# TMEM87B – Transmembrane protein 87A in Gallus gallus [F1NI39]

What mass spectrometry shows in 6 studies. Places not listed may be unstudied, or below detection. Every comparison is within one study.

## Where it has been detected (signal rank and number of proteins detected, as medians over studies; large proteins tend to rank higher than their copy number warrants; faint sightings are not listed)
• bursa of Fabricius (Gallus gallus with Reticuloendotheliosis virus): rank 1600 of 5600 (1 study)
• chondrogenic micromass culture: rank 1800 of 5900 (1 study)
• liver: rank 3600 of 5300 (1 study)
• brain: rank 4100 of 6300 (1 study)

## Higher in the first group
• day 15 vs day 1 of chondrogenic culture [chondrogenic micromass cultures from chicken embryonic limb bud chondroprogenitor cells]: 1.9-fold (n=3)

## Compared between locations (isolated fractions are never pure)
• migrasomes (collagen) vs cell body [Gallus gallus embryo cells]: 2.1-fold higher (n=3)

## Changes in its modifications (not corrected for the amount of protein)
• S513 phosphorylation (F1NI39): diapause (cold storage at 16 °C for about a week) vs fresh [chicken embryos (blastoderm)]: 1.4-fold higher (n=3)
• S513 phosphorylation (F1NI39): 4 h incubation at 37.8 °C vs diapause [chicken embryos (blastoderm)]: 1.3-fold lower (n=3)